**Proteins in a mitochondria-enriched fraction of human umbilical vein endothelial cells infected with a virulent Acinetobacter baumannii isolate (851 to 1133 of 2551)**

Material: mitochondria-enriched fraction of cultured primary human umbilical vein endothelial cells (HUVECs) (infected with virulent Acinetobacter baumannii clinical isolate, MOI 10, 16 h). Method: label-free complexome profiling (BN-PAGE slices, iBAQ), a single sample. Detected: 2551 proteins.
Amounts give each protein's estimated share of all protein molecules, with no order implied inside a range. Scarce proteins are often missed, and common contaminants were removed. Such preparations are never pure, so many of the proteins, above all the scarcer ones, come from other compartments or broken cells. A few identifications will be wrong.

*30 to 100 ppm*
gene	accession	protein_name	organism	usual_location
AAMDC	Q9H7C9	Mth938 domain-containing protein	Homo sapiens	cytoplasm
ABCB7	O75027	Iron-sulfur clusters transporter ABCB7, mitochondrial	Homo sapiens	mitochondrion
ACADSB	P45954	Short/branched chain specific acyl-CoA dehydrogenase, mitochondrial	Homo sapiens	mitochondrion
ACOT13	Q9NPJ3	Acyl-coenzyme A thioesterase 13	Homo sapiens	cytoplasm and cytosol
ACOX1	Q15067	Peroxisomal acyl-coenzyme A oxidase 1	Homo sapiens	peroxisome
ACP1	P24666	Low molecular weight phosphotyrosine protein phosphatase	Homo sapiens	cytoplasm
ACSL3	O95573	Fatty acid CoA ligase Acsl3	Homo sapiens	mitochondrion and peroxisome
ACSL4	O60488	Long-chain-fatty-acid--CoA ligase 4	Homo sapiens	mitochondrion and peroxisome
ADPGK	Q9BRR6	ADP-dependent glucokinase	Homo sapiens	secreted
ADSL	P30566	Adenylosuccinate lyase	Homo sapiens	
AK4	P27144	Adenylate kinase 4, mitochondrial	Homo sapiens	mitochondrion
AKR1A1	P14550	Aldo-keto reductase family 1 member A1	Homo sapiens	cytoplasm and cytosol
ALDH1A2	O94788	Retinal dehydrogenase 2	Homo sapiens	cytoplasm
ALG1	Q9BT22	Chitobiosyldiphosphodolichol beta-mannosyltransferase	Homo sapiens	endoplasmic reticulum
AMACR	Q9UHK6	Alpha-methylacyl-CoA racemase	Homo sapiens	peroxisome and mitochondrion
AP1B1	Q10567	AP-1 complex subunit beta-1	Homo sapiens	Golgi and cytoplasmic vesicle
AP2S1	P53680	AP-2 complex subunit sigma	Homo sapiens	cell membrane and membrane
APEH	P13798	Acylamino-acid-releasing enzyme	Homo sapiens	cytoplasm
ARF5	P84085	ADP-ribosylation factor 5	Homo sapiens	Golgi and cytoplasm
ARF6	P62330	ADP-ribosylation factor 6	Homo sapiens	cytoplasm and cytosol
ARFGAP1	Q8N6T3	ADP-ribosylation factor GTPase-activating protein 1	Homo sapiens	cytoplasm and Golgi
ARL8A	Q96BM9	ADP-ribosylation factor-like protein 8A	Homo sapiens	late endosome membrane and lysosome
ATL3	Q6DD88	Atlastin-3	Homo sapiens	endoplasmic reticulum
ATP6V0D1	P61421	V-type proton ATPase subunit d 1	Homo sapiens	membrane and lysosome
ATP6V1B2	P21281	V-type proton ATPase subunit B, brain isoform	Homo sapiens	apical cell membrane and melanosome
ATP6V1G1	O75348	V-type proton ATPase subunit G 1	Homo sapiens	apical cell membrane
ATPAF2	Q8N5M1	ATP synthase mitochondrial F1 complex assembly factor 2	Homo sapiens	mitochondrion
BANF1	O75531	Barrier-to-autointegration factor	Homo sapiens	nucleus and chromosome
BCAT1	P54687	Branched-chain-amino-acid aminotransferase, cytosolic	Homo sapiens	cytoplasm
bioB	V9VGS7	Biotin synthase	Acinetobacter baumannii	
BLMH	Q13867	Bleomycin hydrolase	Homo sapiens	cytoplasm and cytoplasmic granule
BPNT1	O95861	3'(2'),5'-bisphosphate nucleotidase 1	Homo sapiens	
C1QBP	Q07021	Complement component 1 Q subcomponent-binding protein, mitochondrial	Homo sapiens	mitochondrion and nucleus
CARHSP1	Q9Y2V2	Calcium-regulated heat-stable protein 1	Homo sapiens	cytoplasm and p-body
CBR3	O75828	Carbonyl reductase [NADPH] 3	Homo sapiens	cytoplasm
CCDC47	Q96A33	PAT complex subunit CCDC47	Homo sapiens	endoplasmic reticulum and rough endoplasmic reticulum membrane
CD109	Q6YHK3	CD109 antigen	Homo sapiens	cell membrane
CD44	P16070	CD44 antigen	Homo sapiens	cell membrane and cell projection
CHP1	Q99653	Calcineurin B homologous protein 1	Homo sapiens	nucleus and cytoplasm
CLTC	Q00610	Clathrin heavy chain 1	Homo sapiens	cytoplasmic vesicle membrane and membrane
CMPK1	P30085	UMP-CMP kinase	Homo sapiens	nucleus and cytoplasm
COLGALT1	Q8NBJ5	Procollagen galactosyltransferase 1	Homo sapiens	endoplasmic reticulum
COPA	P53621	Coatomer subunit alpha	Homo sapiens	cytoplasm and Golgi
COPS2	P61201	COP9 signalosome complex subunit 2	Homo sapiens	cytoplasm and nucleus
COPS3	Q9UNS2	COP9 signalosome complex subunit 3	Homo sapiens	cytoplasm and nucleus
COPS5	Q92905	COP9 signalosome complex subunit 5	Homo sapiens	cytoplasm and cytosol
COPS6	Q7L5N1	COP9 signalosome complex subunit 6	Homo sapiens	nucleus and cytoplasm
COQ9	O75208	Ubiquinone biosynthesis protein COQ9, mitochondrial	Homo sapiens	mitochondrion
CORO1B	Q9BR76	Coronin-1B	Homo sapiens	cytoplasm and cytoskeleton
CPNE1	Q99829	Copine-1	Homo sapiens	nucleus and cytoplasm
CTNNA1	P35221	Catenin alpha-1	Homo sapiens	cytoplasm and cytoskeleton
CYBC1	Q9BQA9	Cytochrome b-245 chaperone 1	Homo sapiens	endoplasmic reticulum
CYC1	P08574	Cytochrome c1, heme protein, mitochondrial	Homo sapiens	mitochondrion
DARS1	P14868	Aspartate--tRNA ligase, cytoplasmic	Homo sapiens	cytoplasm and cytosol
DAZAP1	Q96EP5	DAZ-associated protein 1	Homo sapiens	cytoplasm and nucleus
DDAH2	O95865	Putative hydrolase DDAH2	Homo sapiens	cytoplasm and mitochondrion
DDB1	Q16531	DNA damage-binding protein 1	Homo sapiens	cytoplasm and nucleus
DDRGK1	Q96HY6	DDRGK domain-containing protein 1	Homo sapiens	endoplasmic reticulum
DDT/DDTL	P30046	D-dopachrome decarboxylase	Homo sapiens	cytoplasm
DDX1	Q92499	ATP-dependent RNA helicase DDX1	Homo sapiens	nucleus and cytoplasm
DDX21	Q9NR30	Nucleolar RNA helicase 2	Homo sapiens	nucleus and nucleolus
DDX3X	O00571	ATP-dependent RNA helicase DDX3X	Homo sapiens	cell membrane and nucleus
DHX15	O43143	ATP-dependent RNA helicase DHX15	Homo sapiens	nucleus and nucleolus
DNM1L	O00429	Dynamin-1-like protein	Homo sapiens	cytoplasm and cytosol
DPP3	Q9NY33	Dipeptidyl peptidase 3	Homo sapiens	cytoplasm and cytosol
ECE1	P42892	Endothelin-converting enzyme 1	Homo sapiens	cell membrane
EDF1	O60869	Endothelial differentiation-related factor 1	Homo sapiens	cytoplasm and nucleus
EI24	O14681	Etoposide-induced protein 2.4 homolog	Homo sapiens	nucleus and cytoplasm
EIF2A	Q9BY44	Eukaryotic translation initiation factor 2A	Homo sapiens	
EIF2S1	P05198	Eukaryotic translation initiation factor 2 subunit 1	Homo sapiens	cytoplasm and stress granule
EIF3A	Q14152	Eukaryotic translation initiation factor 3 subunit A	Homo sapiens	cytoplasm
EIF3C/EIF3CL	Q99613	Eukaryotic translation initiation factor 3 subunit C	Homo sapiens	cytoplasm
EIF3K	Q9UBQ5	Eukaryotic translation initiation factor 3 subunit K	Homo sapiens	nucleus and cytoplasm
EIF4A3	P38919	Eukaryotic initiation factor 4A-III	Homo sapiens	nucleus and cytoplasm
EIF4G1	Q04637	Eukaryotic translation initiation factor 4 gamma 1	Homo sapiens	cytoplasm and nucleus
EIF5	P55010	Eukaryotic translation initiation factor 5	Homo sapiens	cytoplasm
EIPR1	Q53HC9	EARP and GARP complex-interacting protein 1	Homo sapiens	Golgi
ELOC	Q15369	Elongin-C	Homo sapiens	nucleus
EMC4	Q5J8M3	ER membrane protein complex subunit 4	Homo sapiens	endoplasmic reticulum
ERGIC1	Q969X5	Endoplasmic reticulum-Golgi intermediate compartment protein 1	Homo sapiens	endoplasmic reticulum and Golgi
ERGIC3	Q9Y282	Endoplasmic reticulum-Golgi intermediate compartment protein 3	Homo sapiens	endoplasmic reticulum and Golgi
ERH	P84090	Enhancer of rudimentary homolog	Homo sapiens	nucleus
FAM3C	Q92520	Protein FAM3C	Homo sapiens	secreted and cytoplasmic vesicle
FARSA	Q9Y285	Phenylalanine--tRNA ligase alpha subunit	Homo sapiens	cytoplasm
FASN	P49327	Fatty acid synthase	Homo sapiens	cytoplasm and melanosome
FBXO22	Q8NEZ5	F-box only protein 22	Homo sapiens	cytoplasm and nucleus
FEN1	P39748	Flap endonuclease 1	Homo sapiens	nucleus and nucleolus
FKBP11	Q9NYL4	Peptidyl-prolyl cis-trans isomerase FKBP11	Homo sapiens	membrane
FKBP4	Q02790	Peptidyl-prolyl cis-trans isomerase FKBP4	Homo sapiens	cytoplasm and cytosol
FLNC	Q14315	Filamin-C	Homo sapiens	cytoplasm and membrane
GABARAPL2	P60520	Gamma-aminobutyric acid receptor-associated protein-like 2	Homo sapiens	cytoplasmic vesicle and autophagosome
GART	P22102	Trifunctional purine biosynthetic protein adenosine-3	Homo sapiens	
GATD3	P0DPI2	Glutamine amidotransferase-like class 1 domain-containing protein 3, mitochondrial	Homo sapiens	mitochondrion
GCDH	Q92947	Glutaryl-CoA dehydrogenase, mitochondrial	Homo sapiens	mitochondrion
GFM1	Q96RP9	Elongation factor G, mitochondrial	Homo sapiens	mitochondrion
GGCT	O75223	Gamma-glutamylcyclotransferase	Homo sapiens	
GLRX3	O76003	Glutaredoxin-3	Homo sapiens	cytoplasm and cytosol
GLRX5	Q86SX6	Glutaredoxin-related protein 5, mitochondrial	Homo sapiens	mitochondrion
GNAI3	P08754	Guanine nucleotide-binding protein G(i) subunit alpha-3	Homo sapiens	cytoplasm and cell membrane
GNS	P15586	N-acetylglucosamine-6-sulfatase	Homo sapiens	lysosome
GOT1	P17174	Aspartate aminotransferase, cytoplasmic	Homo sapiens	cytoplasm
GPI	P06744	Glucose-6-phosphate isomerase	Homo sapiens	cytoplasm and secreted
GPS1	Q13098	COP9 signalosome complex subunit 1	Homo sapiens	cytoplasm and nucleus
GPX1	P07203	Glutathione peroxidase 1	Homo sapiens	cytoplasm and mitochondrion
GSPT1	P15170	Eukaryotic peptide chain release factor GTP-binding subunit ERF3A	Homo sapiens	
GSR	P00390	Glutathione reductase, mitochondrial	Homo sapiens	mitochondrion and cytoplasm
GSS	P48637	Glutathione synthetase	Homo sapiens	
HCLS1	P14317	Hematopoietic lineage cell-specific protein	Homo sapiens	membrane and cytoplasm
HEBP1	Q9NRV9	Heme-binding protein 1	Homo sapiens	cytoplasm
HIBCH	Q6NVY1	3-hydroxyisobutyryl-CoA hydrolase, mitochondrial	Homo sapiens	mitochondrion
HNRNPC	B4DY08	Heterogeneous nuclear ribonucleoprotein C	Homo sapiens	
HP1BP3	Q5SSJ5	Heterochromatin protein 1-binding protein 3	Homo sapiens	nucleus and chromosome
HSPA4	P34932	Heat shock 70 kDa protein 4	Homo sapiens	cytoplasm
HSPH1	Q92598	Heat shock protein 105 kDa	Homo sapiens	cytoplasm
HTRA2	O43464	Serine protease HTRA2, mitochondrial	Homo sapiens	mitochondrion and endoplasmic reticulum
IDH1	O75874	Isocitrate dehydrogenase [NADP] cytoplasmic	Homo sapiens	cytoplasm and cytosol
IFITM1/IFITM2/IFITM3	P13164	Interferon-induced transmembrane protein 1	Homo sapiens	cell membrane and lysosome
IPO5	O00410	Importin-5	Homo sapiens	cytoplasm and nucleus
IPO7	O95373	Importin-7	Homo sapiens	cytoplasm and nucleus
ITGB3	P05106	Integrin beta-3	Homo sapiens	cell membrane and cell projection
JAM3	Q9BX67	Junctional adhesion molecule C	Homo sapiens	cell membrane and cell junction
JPT1	Q9UK76	Jupiter microtubule associated homolog 1	Homo sapiens	nucleus and cytoplasm
KIF5B	P33176	Kinesin-1 heavy chain	Homo sapiens	cytoplasm and cytoskeleton
KRT18	P05783	Keratin, type I cytoskeletal 18	Homo sapiens	nucleus and cytoplasm
LAMP2	P13473	Lysosome-associated membrane glycoprotein 2	Homo sapiens	lysosome and endosome membrane
LAMTOR1	Q6IAA8	Ragulator complex protein LAMTOR1	Homo sapiens	lysosome and late endosome membrane
LAMTOR4	Q0VGL1	Ragulator complex protein LAMTOR4	Homo sapiens	lysosome
LARS1	Q9P2J5	Leucine--tRNA ligase, cytoplasmic	Homo sapiens	cytoplasm
LDAH	Q9H6V9	Lipid droplet-associated hydrolase	Homo sapiens	lipid droplet and endoplasmic reticulum
LPCAT3	Q6P1A2	Lysophospholipid acyltransferase 5	Homo sapiens	endoplasmic reticulum
LRRC47	Q8N1G4	Leucine-rich repeat-containing protein 47	Homo sapiens	
LRRC57	Q8N9N7	Leucine-rich repeat-containing protein 57	Homo sapiens	membrane
LTA4H	P09960	Leukotriene A-4 hydrolase	Homo sapiens	cytoplasm
LXN	Q9BS40	Latexin	Homo sapiens	cytoplasm
LYPLAL1	Q5VWZ2	Lysophospholipase-like protein 1	Homo sapiens	cytoplasm and cytosol
MANF	P55145	Mesencephalic astrocyte-derived neurotrophic factor	Homo sapiens	secreted and endoplasmic reticulum
MAPRE1	Q15691	Microtubule-associated protein RP/EB family member 1	Homo sapiens	cytoplasm and cytoskeleton
MARCHF5	Q9NX47	E3 ubiquitin-protein ligase MARCHF5	Homo sapiens	mitochondrion and endoplasmic reticulum
MAT2B	Q9NZL9	Methionine adenosyltransferase 2 subunit beta	Homo sapiens	
MBOAT7	Q96N66	Membrane-bound acylglycerophosphatidylinositol O-acyltransferase MBOAT7	Homo sapiens	endoplasmic reticulum
MEAK7	Q6P9B6	MTOR-associated protein MEAK7	Homo sapiens	membrane and cytoplasm
MGST1	P10620	Microsomal glutathione S-transferase 1	Homo sapiens	endoplasmic reticulum and mitochondrion
MPST	P25325	3-mercaptopyruvate sulfurtransferase	Homo sapiens	cytoplasm and mitochondrion
MRPL17	Q9NRX2	Large ribosomal subunit protein bL17m	Homo sapiens	mitochondrion
MRPL19	P49406	Large ribosomal subunit protein bL19m	Homo sapiens	mitochondrion
MRPL28	Q13084	Large ribosomal subunit protein bL28m	Homo sapiens	mitochondrion
MRPL37	Q9BZE1	Large ribosomal subunit protein mL37	Homo sapiens	mitochondrion
MRPS15	P82914	Small ribosomal subunit protein uS15m	Homo sapiens	mitochondrion
MRPS18B	Q9Y676	Small ribosomal subunit protein mS40	Homo sapiens	mitochondrion
MRPS21	P82921	Small ribosomal subunit protein bS21m	Homo sapiens	mitochondrion
MRPS23	Q9Y3D9	Small ribosomal subunit protein mS23	Homo sapiens	mitochondrion
MRPS24	Q96EL2	Small ribosomal subunit protein uS3m	Homo sapiens	mitochondrion
MRPS26	Q9BYN8	Small ribosomal subunit protein mS26	Homo sapiens	mitochondrion
MRPS34	P82930	Small ribosomal subunit protein mS34	Homo sapiens	mitochondrion
MT-ATP8	P03928	ATP synthase F(0) complex subunit 8	Homo sapiens	mitochondrion
MTAP	Q13126	S-methyl-5'-thioadenosine phosphorylase	Homo sapiens	cytoplasm and nucleus
MTHFD2	P13995	Bifunctional methylenetetrahydrofolate dehydrogenase/cyclohydrolase, mitochondrial	Homo sapiens	mitochondrion
MTPN	P58546	Myotrophin	Homo sapiens	cytoplasm and nucleus
NAA15	Q9BXJ9	N-alpha-acetyltransferase 15, NatA auxiliary subunit	Homo sapiens	cytoplasm and nucleus
NAA50	Q9GZZ1	N-alpha-acetyltransferase 50	Homo sapiens	cytoplasm and nucleus
NAP1L1	F8VV59	Nucleosome assembly protein 1 like 1	Homo sapiens	
NAPA	P54920	Alpha-soluble NSF attachment protein	Homo sapiens	cell membrane
NAPG	Q99747	Gamma-soluble NSF attachment protein	Homo sapiens	membrane and Golgi
NAXE	Q8NCW5	NAD(P)H-hydrate epimerase	Homo sapiens	mitochondrion and secreted
NDUFA4	O00483	Cytochrome c oxidase subunit NDUFA4	Homo sapiens	mitochondrion
NDUFA6	P56556	NADH dehydrogenase [ubiquinone] 1 alpha subcomplex subunit 6	Homo sapiens	mitochondrion
NDUFAF2	Q8N183	NADH dehydrogenase [ubiquinone] 1 alpha subcomplex assembly factor 2	Homo sapiens	mitochondrion
NDUFS1	P28331	NADH-ubiquinone oxidoreductase 75 kDa subunit, mitochondrial	Homo sapiens	mitochondrion
NDUFS2	O75306	NADH dehydrogenase [ubiquinone] iron-sulfur protein 2, mitochondrial	Homo sapiens	mitochondrion
NDUFS5	O43920	NADH dehydrogenase [ubiquinone] iron-sulfur protein 5	Homo sapiens	mitochondrion
NHERF2	Q15599	Na(+)/H(+) exchange regulatory cofactor NHE-RF2	Homo sapiens	endomembrane system and nucleus
NIBAN2	Q96TA1	Protein Niban 2	Homo sapiens	cytoplasm and cytosol
NMT1	P30419	Glycylpeptide N-tetradecanoyltransferase 1	Homo sapiens	cytoplasm and cytosol
NNMT	P40261	Nicotinamide N-methyltransferase	Homo sapiens	cytoplasm
NRP1	O14786	Neuropilin-1	Homo sapiens	secreted and mitochondrion
NSDHL	Q15738	Sterol-4-alpha-carboxylate 3-dehydrogenase, decarboxylating	Homo sapiens	endoplasmic reticulum and lipid droplet
NSF	P46459	Vesicle-fusing ATPase	Homo sapiens	cytoplasm
NSFL1C	Q9UNZ2	NSFL1 cofactor p47	Homo sapiens	nucleus and Golgi
NUDT5	Q9UKK9	ADP-sugar pyrophosphatase	Homo sapiens	nucleus
OSTF1	Q92882	Osteoclast-stimulating factor 1	Homo sapiens	cytoplasm
P4HA2	O15460	Prolyl 4-hydroxylase subunit alpha-2	Homo sapiens	endoplasmic reticulum
PDCD10	Q9BUL8	Programmed cell death protein 10	Homo sapiens	cytoplasm and Golgi
PDCD6	O75340	Programmed cell death protein 6	Homo sapiens	endoplasmic reticulum and cytoplasmic vesicle
PDCL3	Q9H2J4	Phosducin-like protein 3	Homo sapiens	cytoplasm and perinuclear region
PDLIM4	P50479	PDZ and LIM domain protein 4	Homo sapiens	cytoplasm and cytoskeleton
PDLIM5	Q96HC4	PDZ and LIM domain protein 5	Homo sapiens	postsynaptic density and presynapse
PFAS	O15067	Phosphoribosylformylglycinamidine synthase	Homo sapiens	cytoplasm
PFDN1	O60925	Prefoldin subunit 1	Homo sapiens	
PFDN2	Q9UHV9	Prefoldin subunit 2	Homo sapiens	nucleus and cytoplasm
PFDN5	Q99471	Prefoldin subunit 5	Homo sapiens	nucleus and cytoplasm
PICALM	Q13492	Phosphatidylinositol-binding clathrin assembly protein	Homo sapiens	cell membrane and membrane
PIGS	Q96S52	GPI-anchor transamidase component PIGS	Homo sapiens	endoplasmic reticulum
PIGT	Q969N2	GPI-anchor transamidase component PIGT	Homo sapiens	endoplasmic reticulum
PIR	O00625	Pirin	Homo sapiens	nucleus and cytoplasm
PLPBP	O94903	Pyridoxal phosphate homeostasis protein	Homo sapiens	
PNPO	Q9NVS9	Pyridoxine-5'-phosphate oxidase	Homo sapiens	
PNPT1	Q8TCS8	Polyribonucleotide nucleotidyltransferase 1, mitochondrial	Homo sapiens	cytoplasm and mitochondrion
POFUT1	Q9H488	GDP-fucose protein O-fucosyltransferase 1	Homo sapiens	endoplasmic reticulum
PPA1	Q15181	Inorganic pyrophosphatase	Homo sapiens	cytoplasm
PRKAR2A	P13861	cAMP-dependent protein kinase type II-alpha regulatory subunit	Homo sapiens	cytoplasm and cell membrane
PSAT1	Q9Y617	Phosphoserine aminotransferase	Homo sapiens	
PSMA2	P25787	Proteasome subunit alpha type-2	Homo sapiens	cytoplasm and nucleus
PSMB5	P28074	Proteasome subunit beta type-5	Homo sapiens	cytoplasm and nucleus
PSMC4	P43686	26S proteasome regulatory subunit 6B	Homo sapiens	cytoplasm and nucleus
PSMD11	O00231	26S proteasome non-ATPase regulatory subunit 11	Homo sapiens	nucleus and cytoplasm
PSMD6	Q15008	26S proteasome non-ATPase regulatory subunit 6	Homo sapiens	
PSMD7	P51665	26S proteasome non-ATPase regulatory subunit 7	Homo sapiens	
PSME3	P61289	Proteasome activator complex subunit 3	Homo sapiens	nucleus and cytoplasm
PTPN1	P18031	Tyrosine-protein phosphatase non-receptor type 1	Homo sapiens	endoplasmic reticulum
PTRH2	Q9Y3E5	Peptidyl-tRNA hydrolase 2, mitochondrial	Homo sapiens	mitochondrion
RAB21	Q9UL25	Ras-related protein Rab-21	Homo sapiens	endoplasmic reticulum and Golgi
RAB27A	P51159	Ras-related protein Rab-27A	Homo sapiens	membrane and melanosome
RAB34	Q9BZG1	Ras-related protein Rab-34	Homo sapiens	cytoplasm and Golgi
RAB35	Q15286	Ras-related protein Rab-35	Homo sapiens	cell membrane and membrane
RAB5B	P61020	Ras-related protein Rab-5B	Homo sapiens	cell membrane and early endosome membrane
RAB8B	Q92930	Ras-related protein Rab-8B	Homo sapiens	cell membrane and cytoplasmic vesicle
RBMX/RBMXL1	P38159	RNA-binding motif protein, X chromosome	Homo sapiens	nucleus
RDX	P35241	Radixin	Homo sapiens	cell membrane and cytoplasm
RFT1	Q96AA3	Man(5)GlcNAc(2)-PP-dolichol translocation protein RFT1	Homo sapiens	endoplasmic reticulum
RPL4	P36578	Large ribosomal subunit protein uL4	Homo sapiens	cytoplasm
RPS15	P62841	Small ribosomal subunit protein uS19	Homo sapiens	cytoplasm
RRM1	P23921	Ribonucleoside-diphosphate reductase large subunit	Homo sapiens	cytoplasm
RTCB	Q9Y3I0	RNA-splicing ligase RtcB homolog	Homo sapiens	nucleus and cytoplasm
S100A16	Q96FQ6	Protein S100-A16	Homo sapiens	nucleus and nucleolus
SACM1L	Q9NTJ5	Phosphatidylinositol-3-phosphatase SAC1	Homo sapiens	endoplasmic reticulum and Golgi
SCO1	O75880	Protein SCO1 homolog, mitochondrial	Homo sapiens	mitochondrion
SDCBP	O00560	Syntenin-1	Homo sapiens	cell junction and focal adhesion
SEC13	P55735	Protein SEC13 homolog	Homo sapiens	cytoplasmic vesicle and copii-coated vesicle membrane
SEC23A	Q15436	Protein transport protein Sec23A	Homo sapiens	cytoplasmic vesicle and copii-coated vesicle membrane
SEC24C	P53992	Protein transport protein Sec24C	Homo sapiens	cytoplasmic vesicle and copii-coated vesicle membrane
SEC31A	O94979	Protein transport protein Sec31A	Homo sapiens	cytoplasm and cytoplasmic vesicle
SEC63	Q9UGP8	Translocation protein SEC63 homolog	Homo sapiens	endoplasmic reticulum
SELENOF	O60613	Selenoprotein F	Homo sapiens	endoplasmic reticulum
SEPTIN11	Q9NVA2	Septin-11	Homo sapiens	cytoplasm and cytoskeleton
SFPQ	P23246	Splicing factor, proline- and glutamine-rich	Homo sapiens	nucleus and cytoplasm
SH3GL1	Q99961	Endophilin-A2	Homo sapiens	cytoplasm and early endosome membrane
SLC25A13	Q9UJS0	Electrogenic aspartate/glutamate antiporter SLC25A13, mitochondrial	Homo sapiens	mitochondrion
SLC29A1	Q99808	Equilibrative nucleoside transporter 1	Homo sapiens	basolateral cell membrane and apical cell membrane
SLC2A3/SLC2A14	P11169	Solute carrier family 2, facilitated glucose transporter member 3	Homo sapiens	cell membrane and perikaryon
SLC52A2	Q9HAB3	Solute carrier family 52, riboflavin transporter, member 2	Homo sapiens	cell membrane
SNRPD3	P62318	Small nuclear ribonucleoprotein Sm D3	Homo sapiens	cytoplasm and cytosol
SNX1	Q13596	Sorting nexin-1	Homo sapiens	endosome membrane and Golgi
SPR	P35270	Sepiapterin reductase	Homo sapiens	cytoplasm
SRM	P19623	Spermidine synthase	Homo sapiens	
SRSF2/SRSF8	Q01130	Serine/arginine-rich splicing factor 2	Homo sapiens	nucleus and nucleoplasm
SRSF3	P84103	Serine/arginine-rich splicing factor 3	Homo sapiens	nucleus and cytoplasm
ST13/ST13P4/ST13P5	P50502	Hsc70-interacting protein	Homo sapiens	cytoplasm
STARD3NL	O95772	STARD3 N-terminal-like protein	Homo sapiens	late endosome membrane
STT3A	P46977	Dolichyl-diphosphooligosaccharide--protein glycosyltransferase subunit STT3A	Homo sapiens	endoplasmic reticulum
SUGT1	Q9Y2Z0	Protein SGT1 homolog	Homo sapiens	cytoplasm and nucleus
SVIP	Q8NHG7	Small VCP/p97-interacting protein	Homo sapiens	membrane and smooth endoplasmic reticulum membrane
TAX1BP3	O14907	Tax1-binding protein 3	Homo sapiens	cytoplasm and nucleus
TCIRG1	Q13488	V-type proton ATPase 116 kDa subunit a 3	Homo sapiens	membrane
TM9SF3	Q9HD45	Transmembrane 9 superfamily member 3	Homo sapiens	membrane
TM9SF4	Q92544	Transmembrane 9 superfamily member 4	Homo sapiens	membrane and Golgi
TMED1	Q13445	Transmembrane emp24 domain-containing protein 1	Homo sapiens	cell membrane and endoplasmic reticulum
TMED2	Q15363	Transmembrane emp24 domain-containing protein 2	Homo sapiens	cytoplasmic vesicle membrane and cytoplasmic vesicle
TMED5	Q9Y3A6	Transmembrane emp24 domain-containing protein 5	Homo sapiens	endoplasmic reticulum and Golgi
TMED7	Q9Y3B3	Transmembrane emp24 domain-containing protein 7	Homo sapiens	endoplasmic reticulum and Golgi
TMEM263	Q8WUH6	Transmembrane protein 263	Homo sapiens	membrane
TMX3	Q96JJ7	Protein disulfide-isomerase TMX3	Homo sapiens	endoplasmic reticulum
TRIM28	Q13263	Transcription intermediary factor 1-beta	Homo sapiens	nucleus
TRMT10C	Q7L0Y3	tRNA methyltransferase 10 homolog C	Homo sapiens	mitochondrion
TSN	Q15631	Translin	Homo sapiens	cytoplasm and nucleus
TUBA1A/TUBA3D/TUBA3C/…	Q71U36	Tubulin alpha-1A chain	Homo sapiens	cytoplasm and cytoskeleton
TUBB2B/TUBB2A	Q9BVA1	Tubulin beta-2B chain	Homo sapiens	cytoplasm and cytoskeleton
TUBB4A	P04350	Tubulin beta-4A chain	Homo sapiens	cytoplasm and cytoskeleton
TWF2	Q6IBS0	Twinfilin-2	Homo sapiens	cytoplasm and cytoskeleton
TXNL1	O43396	Thioredoxin-like protein 1	Homo sapiens	cytoplasm and nucleus
TXNRD1	Q16881	Thioredoxin reductase 1, cytoplasmic	Homo sapiens	cytoplasm and nucleus
U2AF1	Q01081	Splicing factor U2AF 35 kDa subunit	Homo sapiens	nucleus
U2AF2	P26368	Splicing factor U2AF 65 kDa subunit	Homo sapiens	nucleus
UAP1	Q16222	UDP-N-acetylhexosamine pyrophosphorylase	Homo sapiens	cytoplasm and cytosol
UGP2	Q16851	UTP--glucose-1-phosphate uridylyltransferase	Homo sapiens	cytoplasm
USP14	P54578	Ubiquitin carboxyl-terminal hydrolase 14	Homo sapiens	cytoplasm and cell membrane
USP5	P45974	Ubiquitin carboxyl-terminal hydrolase 5	Homo sapiens	cytoplasm and stress granule
VAMP5	O95183	Vesicle-associated membrane protein 5	Homo sapiens	cell membrane and endomembrane system
VAPB	O95292	Vesicle-associated membrane protein-associated protein B/C	Homo sapiens	endoplasmic reticulum
VIL1	P09327	Villin-1	Homo sapiens	cytoplasm and cytoskeleton
VKORC1L1	Q8N0U8	Vitamin K epoxide reductase complex subunit 1-like protein 1	Homo sapiens	endoplasmic reticulum
VPS35	Q96QK1	Vacuolar protein sorting-associated protein 35	Homo sapiens	cytoplasm and membrane
YIF1B	Q5BJH7	Protein YIF1B	Homo sapiens	endoplasmic reticulum and Golgi
ZNF207	O43670	BUB3-interacting and GLEBS motif-containing protein ZNF207	Homo sapiens	nucleus and chromosome